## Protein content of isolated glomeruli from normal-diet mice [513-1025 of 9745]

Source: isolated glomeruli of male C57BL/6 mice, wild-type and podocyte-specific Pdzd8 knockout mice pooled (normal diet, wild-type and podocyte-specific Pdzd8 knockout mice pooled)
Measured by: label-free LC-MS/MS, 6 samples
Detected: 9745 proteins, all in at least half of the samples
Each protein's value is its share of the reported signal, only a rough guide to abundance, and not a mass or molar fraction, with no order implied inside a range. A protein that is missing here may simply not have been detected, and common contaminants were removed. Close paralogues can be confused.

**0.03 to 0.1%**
gene	protein_name
Afg2a	ATPase family gene 2 protein homolog A
Atp2a3	Sarcoplasmic/endoplasmic reticulum calcium ATPase 3
Cct7	T-complex protein 1 subunit eta
Crk	Adapter molecule crk
Eea1	Early endosome antigen 1
Elavl1	ELAV-like protein 1
Jup	Junction plakoglobin
Ldhb	L-lactate dehydrogenase B chain
Parva	Alpha-parvin
Plpp3	Phospholipid phosphatase 3
Plxnb2	Plexin-B2
Rasip1	Ras-interacting protein 1
Rpl27	Large ribosomal subunit protein eL27
Rplp2	Large ribosomal subunit protein P2
Rras2	Ras-related protein R-Ras2
Rrbp1	Ribosome-binding protein 1
Rtcb	RNA-splicing ligase RtcB homolog
Sf3b3	Splicing factor 3B subunit 3

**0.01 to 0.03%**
gene_name	description
Aars1	Alanine--tRNA ligase, cytoplasmic
Abat	4-aminobutyrate aminotransferase, mitochondrial
Abcf3	ATP-binding cassette sub-family F member 3
Abhd14b	Putative protein-lysine deacylase ABHD14B
Acat1	Acetyl-CoA acetyltransferase, mitochondrial
Acly	ATP-citrate synthase
Aco1	Cytoplasmic aconitate hydratase
Acot9	Acyl-coenzyme A thioesterase 9, mitochondrial
Add1	Alpha-adducin
Adk	Adenosine kinase
Adsl	Adenylosuccinate lyase
Afdn	Afadin
Ahctf1	Protein ELYS
Ahsa1	Activator of 90 kDa heat shock protein ATPase homolog 1
Aifm1	Apoptosis-inducing factor 1, mitochondrial
Alb	Albumin
Aldh7a1	Alpha-aminoadipic semialdehyde dehydrogenase
Aldob	Fructose-bisphosphate aldolase B
Ap1b1	AP-1 complex subunit beta-1
Ap2s1	AP-2 complex subunit sigma
Api5	Apoptosis inhibitor 5
Apmap	Adipocyte plasma membrane-associated protein
Appl1	DCC-interacting protein 13-alpha
Arhgap17	Rho GTPase-activating protein 17
Arhgap23	Rho GTPase-activating protein 23
Arhgef1	Rho guanine nucleotide exchange factor 1
Arhgef18	Rho guanine nucleotide exchange factor 18
Arl8b	ADP-ribosylation factor-like protein 8B
Arpc3	Actin-related protein 2/3 complex subunit 3
Arvcf	Splicing regulator ARVCF
As3mt	Arsenite methyltransferase
Asah1	Acid ceramidase
Asl	Argininosuccinate lyase
Atic	Bifunctional purine biosynthesis protein ATIC
Atl3	Atlastin-3
Atp1b1	Sodium/potassium-transporting ATPase subunit beta-1
Atp2b1	Plasma membrane calcium-transporting ATPase 1
Atp5me	ATP synthase F(0) complex subunit e, mitochondrial
Atp5pf	ATP synthase peripheral stalk subunit F6, mitochondrial
Atp6v1b2	V-type proton ATPase subunit B, brain isoform
Bcap31	B-cell receptor-associated protein 31
Bcat2	Branched-chain-amino-acid aminotransferase, mitochondrial
Blmh	Bleomycin hydrolase
Blvra	Biliverdin reductase A
Cab39	Calcium-binding protein 39
Cacna2d1	Voltage-dependent calcium channel subunit alpha-2/delta-1
Capn1	Calpain-1 catalytic subunit
Capza1	F-actin-capping protein subunit alpha-1
Cask	Peripheral plasma membrane protein CASK
Cast	Calpastatin
Cat	Catalase
Cbr1	Carbonyl reductase [NADPH] 1
Cct4	T-complex protein 1 subunit delta
Cct5	T-complex protein 1 subunit epsilon
Cct6a	T-complex protein 1 subunit zeta
Cd38	ADP-ribosyl cyclase/cyclic ADP-ribose hydrolase 1
Cfl2	Cofilin-2
Cgnl1	Cingulin-like protein 1
Chd4	Chromodomain-helicase-DNA-binding protein 4
Clasp2	CLIP-associating protein 2
Clip1	CAP-Gly domain-containing linker protein 1
Clta	Clathrin light chain A
Cnn3	Calponin-3
Cnot1	CCR4-NOT transcription complex subunit 1
Copg1	Coatomer subunit gamma-1
Coro1b	Coronin-1B
Coro1c	Coronin-1C
Coro7	Coronin-7
Cox6b1	Cytochrome c oxidase subunit 6B1
Cox7a2	Cytochrome c oxidase subunit 7A2, mitochondrial
Cp	Ceruloplasmin
Cpne3	Copine-3
Cpt1a	Carnitine O-palmitoyltransferase 1, liver isoform
Cr1l	Complement component receptor 1-like protein
Crkl	Crk-like protein
Cryl1	Lambda-crystallin homolog
Cse1l	Exportin-2
Csnk1a1	Casein kinase I isoform alpha
Ctsb	Cathepsin B
Cttnbp2	Cortactin-binding protein 2
Cul3	Cullin-3
Cxadr	Coxsackievirus and adenovirus receptor homolog
Cyb5b	Cytochrome b5 type B
Cycs	Cytochrome c, somatic
Daam2	Disheveled-associated activator of morphogenesis 2
Dab2	Disabled homolog 2
Dbt	Lipoamide acyltransferase component of branched-chain alpha-keto acid dehydrogenase complex, mitochondrial
Dctn2	Dynactin subunit 2
Ddah2	Putative hydrolase DDAH2
Ddx21	Nucleolar RNA helicase 2
Ddx39b	Spliceosome RNA helicase Ddx39b
Ddx3x	ATP-dependent RNA helicase DDX3X
Ddx6	Probable ATP-dependent RNA helicase DDX6
Decr1	2,4-dienoyl-CoA reductase [(3E)-enoyl-CoA-producing], mitochondrial
Dek	Protein DEK
Dhx15	ATP-dependent RNA helicase DHX15
Dlg1	Disks large homolog 1
Dlst	Dihydrolipoyllysine-residue succinyltransferase component of 2-oxoglutarate dehydrogenase complex, mitochondrial
Dnajc13	DnaJ heat shock protein family (Hsp40) member C13
Dnm1l	Dynamin-1-like protein
Dock1	Dedicator of cytokinesis protein 1
Dock4	Dedicator of cytokinesis protein 4
Dock7	Dedicator of cytokinesis protein 7
Dpysl3	Dihydropyrimidinase-related protein 3
Dst	Dystonin
Dync1i2	Cytoplasmic dynein 1 intermediate chain 2
Dync1li1	Cytoplasmic dynein 1 light intermediate chain 1
Dynll1	Dynein light chain 1, cytoplasmic
Echs1	Enoyl-CoA hydratase, mitochondrial
Eci1	Enoyl-CoA delta isomerase 1, mitochondrial
Ecpas	Proteasome adapter and scaffold protein ECM29
Eef1d	Elongation factor 1-delta
Efhd2	EF-hand domain-containing protein D2
Eftud2	116 kDa U5 small nuclear ribonucleoprotein component
Ehhadh	Peroxisomal bifunctional enzyme
Eif2s1	Eukaryotic translation initiation factor 2 subunit 1
Eif2s2	Eukaryotic translation initiation factor 2 subunit 2
Eif3d	Eukaryotic translation initiation factor 3 subunit D
Eif3e	Eukaryotic translation initiation factor 3 subunit E
Eif3f	Eukaryotic translation initiation factor 3 subunit F
Eif3h	Eukaryotic translation initiation factor 3 subunit H
Eif3l	Eukaryotic translation initiation factor 3 subunit L
Eif4a2	Eukaryotic initiation factor 4A-II
Eif4a3	Eukaryotic initiation factor 4A-III
Eif4g1	Eukaryotic translation initiation factor 4 gamma 1
Eif4g2	Eukaryotic translation initiation factor 4 gamma 2
Emc1	ER membrane protein complex subunit 1
Epn2	Epsin-2
Eprs1	Bifunctional glutamate/proline--tRNA ligase
Eps15	Epidermal growth factor receptor substrate 15
Eps15l1	Epidermal growth factor receptor substrate 15-like 1
Erap1	Endoplasmic reticulum aminopeptidase 1
Erc1	ELKS/Rab6-interacting/CAST family member 1
Etfdh	Electron transfer flavoprotein-ubiquinone oxidoreductase, mitochondrial
Ewsr1	RNA-binding protein EWS
Exoc4	Exocyst complex component 4
F11r	Junctional adhesion molecule A
FAM120A	Constitutive coactivator of PPAR-gamma-like protein 1
Farp1	FERM, ARHGEF and pleckstrin domain-containing protein 1
Fbl	rRNA 2'-O-methyltransferase fibrillarin
Fbn1	Fibrillin-1
Fermt3	Fermitin family homolog 3
Fh	Fumarate hydratase, mitochondrial
Fhl3	Four and a half LIM domains protein 3
Fhod1	FH1/FH2 domain-containing protein 1
Fkbp4	Peptidyl-prolyl cis-trans isomerase FKBP4
Flii	Protein flightless-1 homolog
Fmnl3	Formin-like protein 3
Fmo1	Flavin-containing monooxygenase 1
Fn1	Fibronectin
Fubp3	Far upstream element (FUSE)-binding protein 3
Fus	RNA-binding protein FUS
G3bp1	Ras GTPase-activating protein-binding protein 1
G6pdx	Glucose-6-phosphate 1-dehydrogenase X
Galc	Galactocerebrosidase
Galnt4	Polypeptide N-acetylgalactosaminyltransferase 4
Gars1	Glycine--tRNA ligase
Gatd3	Glutamine amidotransferase-like class 1 domain-containing protein 3, mitochondrial
Gcn1	Stalled ribosome sensor GCN1
Glg1	Golgi apparatus protein 1
Glo1	Lactoylglutathione lyase
Gmps	GMP synthase [glutamine-hydrolyzing]
Gna11	Guanine nucleotide-binding protein subunit alpha-11
Gnai2	Guanine nucleotide-binding protein G(i) subunit alpha-2
Gnb2	Guanine nucleotide-binding protein G(I)/G(S)/G(T) subunit beta-2
Golga4	Golgin subfamily A member 4
Golgb1	Golgi autoantigen, golgin subfamily b, macrogolgin 1
Got1	Aspartate aminotransferase, cytoplasmic
Gprin3	G protein-regulated inducer of neurite outgrowth 3
Grhpr	Glyoxylate reductase/hydroxypyruvate reductase
Gsr	Glutathione reductase, mitochondrial
Gstt1	Glutathione S-transferase theta-1
Gtf2i	General transcription factor II-I
Gucy1a1	Guanylate cyclase soluble subunit alpha-1
Gucy1b1	Guanylate cyclase soluble subunit beta-1
Gvin1	Interferon-induced very large GTPase 1
H1-1	Histone H1.1
H2-Q6	Class Ib MHC antigen Qa-2
H6pd	GDH/6PGL endoplasmic bifunctional protein
Hadh	Hydroxyacyl-coenzyme A dehydrogenase, mitochondrial
Hcfc1	Host cell factor 1
Hint1	Adenosine 5'-monophosphoramidase HINT1
Hmgb2	High mobility group protein B2
Hnrnpa1	Heterogeneous nuclear ribonucleoprotein A1
Hnrnpd	Heterogeneous nuclear ribonucleoprotein D0
Hnrnpf	Heterogeneous nuclear ribonucleoprotein F
Hnrnpul1	Heterogeneous nuclear ribonucleoprotein U-like protein 1
Hsd17b4	Peroxisomal multifunctional enzyme type 2
Hspa1b	Heat shock 70 kDa protein 1B
Hspb1	Heat shock protein beta-1
Huwe1	E3 ubiquitin-protein ligase HUWE1
Iars1	Isoleucine--tRNA ligase, cytoplasmic
Iars2	Isoleucine--tRNA ligase, mitochondrial
Icam2	Intercellular adhesion molecule 2
Ighm	Immunoglobulin heavy constant mu
Ilf2	Interleukin enhancer-binding factor 2
Ilf3	Interleukin enhancer-binding factor 3
Impa1	Inositol monophosphatase 1
Inpp5b	Type II inositol 1,4,5-trisphosphate 5-phosphatase
Isyna1	Inositol-3-phosphate synthase 1
Itga1	Integrin alpha-1
Itga6	Integrin alpha-6
Itgb5	Integrin beta-5
Itm2b	Integral membrane protein 2B
Itpr1	Inositol 1,4,5-trisphosphate-gated calcium channel ITPR1
Itsn2	Intersectin-2
Ivd	Isovaleryl-CoA dehydrogenase, mitochondrial
Kank1	KN motif and ankyrin repeat domains 1
Kank2	KN motif and ankyrin repeat domain-containing protein 2
Kank3	KN motif and ankyrin repeat domain-containing protein 3
Kank4	KN motif and ankyrin repeat domain-containing protein 4
Kars1	Lysine--tRNA ligase
Kif13b	Kinesin family member 13B
Klc1	Kinesin light chain 1
Ktn1	Kinectin
Lama3	Laminin subunit alpha-3
Lars1	Leucine--tRNA ligase, cytoplasmic
Limch1	LIM and calponin homology domains-containing protein 1
Lims2	LIM and senescent cell antigen-like-containing domain protein 2
Llgl2	LLGL scribble cell polarity complex component 2
Lman1	Protein ERGIC-53
Lman2	Vesicular integral-membrane protein VIP36
Lonp1	Lon protease homolog, mitochondrial
Lrba	Lipopolysaccharide-responsive and beige-like anchor protein
Lrp1	Prolow-density lipoprotein receptor-related protein 1
Lrp2	Low-density lipoprotein receptor-related protein 2
Lrpprc	Leucine-rich PPR motif-containing protein, mitochondrial
Lrrc59	Leucine-rich repeat-containing protein 59
Lrrfip1	Leucine-rich repeat flightless-interacting protein 1
Luzp1	Leucine zipper protein 1
Man2a1	Alpha-mannosidase 2
Mapk1	Mitogen-activated protein kinase 1
Mat2a	S-adenosylmethionine synthase isoform type-2
Matr3	Matrin-3
Mif	Macrophage migration inhibitory factor
Mpc1	Mitochondrial pyruvate carrier 1
Mrc1	Macrophage mannose receptor 1
Mtap	S-methyl-5'-thioadenosine phosphorylase
Mtch1	Mitochondrial carrier homolog 1
Mtdh	Protein LYRIC
Mthfd1	C-1-tetrahydrofolate synthase, cytoplasmic
Mybbp1a	Myb-binding protein 1A
Myef2	Myelin expression factor 2
Myzap	Myocardial zonula adherens protein
Naalad2	N-acetylated-alpha-linked acidic dipeptidase 2
Nap1l1	Nucleosome assembly protein 1-like 1
Napa	Alpha-soluble NSF attachment protein
Nars1	Asparagine--tRNA ligase, cytoplasmic
Ndufa10	NADH dehydrogenase [ubiquinone] 1 alpha subcomplex subunit 10, mitochondrial
Ndufa7	NADH dehydrogenase [ubiquinone] 1 alpha subcomplex subunit 7
Ndufa9	NADH dehydrogenase [ubiquinone] 1 alpha subcomplex subunit 9, mitochondrial
Ndufs2	NADH dehydrogenase [ubiquinone] iron-sulfur protein 2, mitochondrial
Ndufs3	NADH dehydrogenase [ubiquinone] iron-sulfur protein 3, mitochondrial
Ndufv1	NADH dehydrogenase [ubiquinone] flavoprotein 1, mitochondrial
Ndufv2	NADH dehydrogenase [ubiquinone] flavoprotein 2, mitochondrial
Nedd4	E3 ubiquitin-protein ligase NEDD4
Nedd8	Ubiquitin-like protein NEDD8
Nhlrc2	NHL repeat-containing protein 2
Nomo1	BOS complex subunit NOMO1
Nono	Non-POU domain-containing octamer-binding protein
Nop56	Nucleolar protein 56
Nop58	Nucleolar protein 58
Npepps	Puromycin-sensitive aminopeptidase
Nsfl1c	NSFL1 cofactor p47
Numb	Protein numb homolog
Nup93	Nuclear pore complex protein Nup93
Oat	Ornithine aminotransferase, mitochondrial
Opa1	Dynamin-like GTPase OPA1, mitochondrial
Oplah	5-oxoprolinase
Optn	Optineurin
Pa2g4	Proliferation-associated protein 2G4
Paics	Bifunctional phosphoribosylaminoimidazole carboxylase/phosphoribosylaminoimidazole succinocarboxamide synthetase
Pak2	Serine/threonine-protein kinase PAK 2
Pakap	PALM2-AKAP2 fusion protein
Pals1	Protein PALS1
Patj	InaD-like protein
Pawr	PRKC apoptosis WT1 regulator protein
Pc	Pyruvate carboxylase, mitochondrial
Pcbp2	Poly(rC)-binding protein 2
Pcca	Propionyl-CoA carboxylase alpha chain, mitochondrial
Pccb	Propionyl-CoA carboxylase beta chain, mitochondrial
Pck2	Phosphoenolpyruvate carboxykinase [GTP], mitochondrial
Pdcd10	Programmed cell death protein 10
Pdhb	Pyruvate dehydrogenase E1 component subunit beta, mitochondrial
Pebp1	Phosphatidylethanolamine-binding protein 1
Pgam1	Phosphoglycerate mutase 1
Pgls	6-phosphogluconolactonase
Pgm1	Phosphoglucomutase-1
Pgrmc1	Membrane-associated progesterone receptor component 1
Phldb2	Pleckstrin homology-like domain family B member 2
Pi4ka	Phosphatidylinositol 4-kinase alpha
Pip4k2a	Phosphatidylinositol 5-phosphate 4-kinase type-2 alpha
Plcb3	1-phosphatidylinositol 4,5-bisphosphate phosphodiesterase beta-3
Plpp1	Phospholipid phosphatase 1
Polr2a	DNA-directed RNA polymerase II subunit RPB1
Por	NADPH--cytochrome P450 reductase
Ppfibp1	Liprin-beta-1
Ppid	Peptidyl-prolyl cis-trans isomerase D
Ppp1ca	Serine/threonine-protein phosphatase PP1-alpha catalytic subunit
Ppp2r2a	Serine/threonine-protein phosphatase 2A 55 kDa regulatory subunit B alpha isoform
Prep	Prolyl endopeptidase
Prkaa1	5'-AMP-activated protein kinase catalytic subunit alpha-1
Prkag1	5'-AMP-activated protein kinase subunit gamma-1
Prkar2a	cAMP-dependent protein kinase type II-alpha regulatory subunit
Prkcsh	Glucosidase 2 subunit beta
Prmt1	Protein arginine N-methyltransferase 1
Prpf19	Pre-mRNA-processing factor 19
Prrc2c	Protein PRRC2C
Psma1	Proteasome subunit alpha type-1
Psma4	Proteasome subunit alpha type-4
Psma5	Proteasome subunit alpha type-5
Psma6	Proteasome subunit alpha type-6
Psma7	Proteasome subunit alpha type-7
Psmb1	Proteasome subunit beta type-1
Psmb2	Proteasome subunit beta type-2
Psmc1	26S proteasome regulatory subunit 4
Psmc2	26S proteasome regulatory subunit 7
Psmc3	26S proteasome regulatory subunit 6A
Psmc5	26S proteasome regulatory subunit 8
Psmc6	26S proteasome regulatory subunit 10B
Psmd1	26S proteasome non-ATPase regulatory subunit 1
Psmd11	26S proteasome non-ATPase regulatory subunit 11
Psmd2	26S proteasome non-ATPase regulatory subunit 2
Psmd6	26S proteasome non-ATPase regulatory subunit 6
Psme2	Proteasome activator complex subunit 2
Ptbp1	Polypyrimidine tract-binding protein 1
Ptbp3	Polypyrimidine tract-binding protein 3
Ptges3	Prostaglandin E synthase 3
Ptk2	Focal adhesion kinase 1
Ptk7	Inactive tyrosine-protein kinase 7
Ptpa	Serine/threonine-protein phosphatase 2A activator
Ptpn11	Tyrosine-protein phosphatase non-receptor type 11
Ptpn14	Tyrosine-protein phosphatase non-receptor type 14
Pura	Transcriptional activator protein Pur-alpha
Pxn	Paxillin
Q8C3W1	Uncharacterized protein C1orf198 homolog
Q91V76	Ester hydrolase C11orf54 homolog
Qars1	Glutamine--tRNA ligase
Qki	KH domain-containing RNA-binding protein QKI
Rab10	Ras-related protein Rab-10
Rab11b	Ras-related protein Rab-11B
Rab15	Ras-related protein Rab-15
Rab1a	Ras-related protein Rab-1A
Rab21	Ras-related protein Rab-21
Rab33b	Ras-related protein Rab-33B
Rab35	Ras-related protein Rab-35
Rab43	Ras-related protein Rab-43
Rab5b	Ras-related protein Rab-5B
Rab5c	Ras-related protein Rab-5C
Rab6a	Ras-related protein Rab-6A
Ranbp1	Ran-specific GTPase-activating protein
Ranbp2	E3 SUMO-protein ligase RanBP2
Rap1a	Ras-related protein Rap-1A
Rap1b	Ras-related protein Rap-1b
Rapgef3	Rap guanine nucleotide exchange factor 3
Rars1	Arginine--tRNA ligase, cytoplasmic
Rbm14	RNA-binding protein 14
Rbm3	RNA-binding protein 3
Ren1	Renin-1
Ripor1	Rho family-interacting cell polarization regulator 1
Rnh1	Ribonuclease inhibitor
Rnpep	Aminopeptidase B
Robo2	Roundabout homolog 2
Rpl12	Large ribosomal subunit protein uL11
Rpl13	Large ribosomal subunit protein eL13
Rpl14	Large ribosomal subunit protein eL14
Rpl18a	Large ribosomal subunit protein eL20
Rpl22	Large ribosomal subunit protein eL22
Rpl24	Large ribosomal subunit protein eL24
Rpl26	Large ribosomal subunit protein uL24
Rpl28	Large ribosomal subunit protein eL28
Rpl38	Large ribosomal subunit protein eL38
Rpl9	Large ribosomal subunit protein uL6
Rps11	Small ribosomal subunit protein uS17
Rps12	Small ribosomal subunit protein eS12
Rps15a	Small ribosomal subunit protein uS8
Rps17	Small ribosomal subunit protein eS17
Rps2	Small ribosomal subunit protein uS5
Rps23	Small ribosomal subunit protein uS12
Rps28	Small ribosomal subunit protein eS28
Rps3a	Small ribosomal subunit protein eS1
Rps4x	Small ribosomal subunit protein eS4
Rps6	Small ribosomal subunit protein eS6
Rps6ka3	Ribosomal protein S6 kinase alpha-3
Rps7	Small ribosomal subunit protein eS7
Rps8	Small ribosomal subunit protein eS8
Rps9	Small ribosomal subunit protein uS4
Rras	Ras-related protein R-Ras
RTRAF	RNA transcription, translation and transport factor protein
Ruvbl1	RuvB-like 1
Ruvbl2	RuvB-like 2
Sacm1l	Phosphatidylinositol-3-phosphatase SAC1
Sae1	SUMO-activating enzyme subunit 1
Samm50	Sorting and assembly machinery component 50 homolog
Sars1	Serine--tRNA ligase, cytoplasmic
Sbds	Ribosome maturation protein SBDS
Sbf2	Myotubularin-related protein 13
Scp2	Sterol carrier protein 2
Scrib	Protein scribble homolog
Sdc4	Syndecan-4
Sec23a	Protein transport protein Sec23A
Sec31a	Protein transport protein Sec31A
Septin8	Septin-8
Serbp1	SERPINE1 mRNA-binding protein 1
Serpinb6b	NK13
Serpinb9	Leukocyte elastase inhibitor
Serpinh1	Serpin H1
Set	Protein SET
Sf3a1	Splicing factor 3A subunit 1
Sf3b2	Splicing factor 3B subunit 2
Sfxn3	Sideroflexin-3
Sh3bgrl	Adapter Sh3bgrl
Sh3bgrl2	SH3 domain-binding glutamic acid-rich-like protein 2
Sh3bgrl3	SH3 domain-binding glutamic acid-rich-like protein 3
Shroom3	Protein Shroom3
Skp1	S-phase kinase-associated protein 1
Skt	Sickle tail protein
Slc12a2	Solute carrier family 12 member 2
Slc27a2	Long-chain fatty acid transport protein 2
Slc35a2	UDP-galactose translocator
Slc44a2	Choline transporter-like protein 2
Slco2a1	Solute carrier organic anion transporter family member 2A1
Slfn5	Schlafen family member 5
Slk	STE20-like serine/threonine-protein kinase
Smarca5	SWI/SNF-related matrix-associated actin-dependent regulator of chromatin subfamily A member 5
Sncg	Gamma-synuclein
Snrpd2	Small nuclear ribonucleoprotein Sm D2
Snrpd3	Small nuclear ribonucleoprotein Sm D3
Snrpe	Small nuclear ribonucleoprotein E
Snx1	Sorting nexin-1
Snx2	Sorting nexin-2
Snx5	Sorting nexin-5
Snx6	Sorting nexin-6
Snx9	Sorting nexin-9
Sod2	Superoxide dismutase [Mn], mitochondrial
Sord	Sorbitol dehydrogenase
Spag9	C-Jun-amino-terminal kinase-interacting protein 4
Sqor	Sulfide:quinone oxidoreductase, mitochondrial
Srgap1	SLIT-ROBO Rho GTPase-activating protein 1
Srgap2	SLIT-ROBO Rho GTPase-activating protein 2
Srsf7	Serine/arginine-rich splicing factor 7
Ssr4	Translocon-associated protein subunit delta
St13	Hsc70-interacting protein
Stat1	Signal transducer and activator of transcription 1
Stat3	Signal transducer and activator of transcription 3
Stt3a	Dolichyl-diphosphooligosaccharide--protein glycosyltransferase subunit STT3A
Stxbp1	Syntaxin-binding protein 1
Stxbp3	Syntaxin-binding protein 3
Suclg1	Succinate--CoA ligase [ADP/GDP-forming] subunit alpha, mitochondrial
Suclg2	Succinate--CoA ligase [GDP-forming] subunit beta, mitochondrial
Sun2	SUN domain-containing protein 2
Supt16h	FACT complex subunit SPT16
Syncrip	Heterogeneous nuclear ribonucleoprotein Q
Sypl1	Synaptophysin-like protein 1
Tanc1	Protein TANC1
Tars1	Threonine--tRNA ligase 1, cytoplasmic
Tbca	Tubulin-specific chaperone A
Tgm2	Protein-glutamine gamma-glutamyltransferase 2
Thop1	Thimet oligopeptidase
Tinag	Tubulo-interstitial nephritis antigen
Tkfc	Triokinase/FMN cyclase
Tln2	Talin-2
Tmpo	Lamina-associated polypeptide 2, isoforms alpha/zeta
Tom1l2	TOM1-like protein 2
Tpd52l2	Tumor protein D54
Tpp1	Tripeptidyl-peptidase 1
Tpr	Nucleoprotein TPR
Trim23	E3 ubiquitin-protein ligase TRIM23
Trim28	Transcription intermediary factor 1-beta
Triobp	TRIO and F-actin-binding protein
Trip12	E3 ubiquitin-protein ligase TRIP12
Trip6	Thyroid receptor-interacting protein 6
Tsn	Translin
Tubb2a	Tubulin beta-2A chain
Twf1	Twinfilin-1
U2af2	Splicing factor U2AF 65 kDa subunit
Uaca	Uveal autoantigen with coiled-coil domains and ankyrin repeats
Ube2i	SUMO-conjugating enzyme UBC9
Ube2l3	Ubiquitin-conjugating enzyme E2 L3
Ube2m	NEDD8-conjugating enzyme Ubc12
Ubr4	E3 ubiquitin-protein ligase UBR4
Uqcrb	Cytochrome b-c1 complex subunit 7
Uso1	General vesicular transport factor p115
Usp9x	Ubiquitin carboxyl-terminal hydrolase 9X
Vapb	Vesicle-associated membrane protein-associated protein B
Vars1	Valine--tRNA ligase
Vasp	Vasodilator-stimulated phosphoprotein
Vil1	Villin-1
Vps26a	Vacuolar protein sorting-associated protein 26A
Vps45	Vacuolar protein sorting-associated protein 45
Vwa8	von Willebrand factor A domain-containing protein 8
Wasf2	Actin-binding protein WASF2
Wipf3	WAS/WASL-interacting protein family member 3
Yars1	Tyrosine--tRNA ligase, cytoplasmic
Znf672	Zinc finger protein 672